# TY2B-LR1, Transposon Ty2-LR1 Gag-Pol polyprotein in Saccharomyces cerevisiae

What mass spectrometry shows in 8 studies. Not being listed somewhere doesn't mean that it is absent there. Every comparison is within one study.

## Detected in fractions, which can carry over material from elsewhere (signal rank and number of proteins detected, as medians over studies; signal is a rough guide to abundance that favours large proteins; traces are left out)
• cultured cells, ER membranes, Rtn1 immunoisolation: #440 of 2300 (1 study)
• cultured cells, nucleus: #550 of 3400 (1 study)
• cultured cells, ER membranes, Elo3 immunoisolation: #460 of 2100 (1 study)

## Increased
• wild-type Saccharomyces cerevisiae cells grown in SCD medium; tunicamycin (2 h) vs untreated: 3.1-fold (n=4)
• wild-type Saccharomyces cerevisiae cells grown in SCD medium; rpn4 deletion vs wild type, both untreated: 2.6-fold (n=4)
• Saccharomyces cerevisiae cells; 37 °C for 60 min vs 25 °C, Hsf1-depleted Msn2/4-deleted cells: quantified only in Mutant pellet 37C (n=3)
• whole-cell homogenate of Saccharomyces cerevisiae (strain SSY122) cells grown in SCD medium; 8 mM DTT (2 h) vs untreated: 7.3-fold (n=3)

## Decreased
• wild-type Saccharomyces cerevisiae cells grown in SCD medium; tunicamycin (4 h) vs untreated, in rpn4 deletion cells: 1.9-fold (n=4)
• Saccharomyces cerevisiae chemostat cultures at dilution rate 0.2 per hour; nitrogen limitation (C/N 30) vs carbon limitation: 8.5-fold (n=2)
• Saccharomyces cerevisiae chemostat cultures at dilution rate 0.2 per hour; nitrogen limitation (C/N 50) vs carbon limitation: 7.4-fold (n=2)
• Saccharomyces cerevisiae chemostat cultures at dilution rate 0.2 per hour; nitrogen limitation (C/N 115) vs carbon limitation: 5.5-fold (n=2)

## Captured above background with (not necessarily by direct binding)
• cobalt-affinity pull-downs from UV-irradiated Saccharomyces cerevisiae W303 cells; His-Hsc82 pull-down vs untagged strain pull-down: quantified only in His-Hsc82 WT (n=3)

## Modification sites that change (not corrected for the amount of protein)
• S1019 phosphorylation (P0C2J3): Saccharomyces cerevisiae wild-type cells grown in synthetic dextrose complete medium; nitrogen starvation vs exponential growth, wild type: 1.5-fold lower (n=6)
• S1163 phosphorylation (P0C2J3): Saccharomyces cerevisiae wild-type cells grown in synthetic dextrose complete medium; nitrogen starvation vs exponential growth, wild type: 6.3-fold higher (n=6)